Arabidopsis thaliana SHM2 (Serine hydroxymethyltransferase 2, mitochondrial) [Q94C74]

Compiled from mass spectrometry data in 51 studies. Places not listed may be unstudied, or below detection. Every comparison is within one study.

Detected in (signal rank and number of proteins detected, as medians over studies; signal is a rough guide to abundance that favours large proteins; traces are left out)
seedling (Arabidopsis thaliana with Actinacidiphila bryophytorum)	rank 110 of 2400 (1 study)
rosette	rank 140 of 3800 (3 studies, 120 to 1000)
seedling (Arabidopsis thaliana with Actinacidiphila cocklensis)	rank 120 of 2400 (1 study)
cell suspension culture	rank 350 of 4800 (1 study)
seed	rank 560 of 7800 (1 study)
root	rank 500 of 5700 (6 studies, 260 to 1700)
mature pollen	rank 700 of 3700 (1 study)
cultured cells	rank 920 of 3500 (3 studies, 580 to 1200)
shoot	rank 1200 of 5200 (4 studies, 74 to 2300)
seedling	rank 1300 of 4000 (17 studies, middle half 320 to 1500)
leaf	rank 1400 of 3100 (7 studies, 640 to 2100)
leaf epidermis	rank 1500 of 3700 (1 study)
whole plant	rank 1800 of 4600 (5 studies, 1300 to 2200)
leaf epidermis (Arabidopsis thaliana with Fusarium graminearum)	rank 1600 of 3600 (1 study)

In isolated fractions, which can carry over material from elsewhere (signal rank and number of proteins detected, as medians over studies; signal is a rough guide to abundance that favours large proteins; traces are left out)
leaf, soluble fraction	rank 110 of 790 (1 study)
pollen, mitochondria	rank 120 of 880 (1 study)
cultured cells, clathrin-coated vesicles	rank 700 of 3400 (1 study)
hypocotyl, cytosol	rank 740 of 2900 (1 study)
cell suspension culture, soluble fraction	rank 1800 of 6000 (1 study)

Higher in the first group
simultaneous copper and iron deficiency vs control [rosette leaves of hydroponically grown Arabidopsis thaliana Col-0 plants]: 2.1x (n=4)
24 h white light vs 0 h (etiolated) [whole seedlings of Arabidopsis thaliana Col-0 grown 3 days in the dark]: 1.7x (n=3)
48 h white light vs 0 h (etiolated) [whole seedlings of Arabidopsis thaliana Col-0 grown 3 days in the dark]: 3.2x (n=3)
72 h white light vs 0 h (etiolated) [whole seedlings of Arabidopsis thaliana Col-0 grown 3 days in the dark]: 4.4x (n=3)
96 h white light vs 0 h (etiolated) [whole seedlings of Arabidopsis thaliana Col-0 grown 3 days in the dark]: 4.7x (n=3)

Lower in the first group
bpg2 mutant with heterozygous uS10c deletion vs wild type [3-day-old Arabidopsis thaliana seedlings]: 1.8x (n=3)

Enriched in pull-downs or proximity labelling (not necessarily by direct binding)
mtIF3-HA pull-down vs wild-type control pull-down [anti-HA pull-downs from mitochondria purified from Arabidopsis thaliana]: 3.9x (n=2)